# RILP Rab interacting lysosomal protein, Sus scrofa

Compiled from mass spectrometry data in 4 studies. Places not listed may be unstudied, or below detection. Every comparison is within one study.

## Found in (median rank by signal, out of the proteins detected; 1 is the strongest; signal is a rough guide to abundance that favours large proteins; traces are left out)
- heart left ventricle; #1200 of 3500 (1 study)
- lung; #2200 of 4600 (1 study)
- skeletal muscle; #2000 of 3000 (1 study)
- longissimus dorsi muscle; #3400 of 5100 (1 study)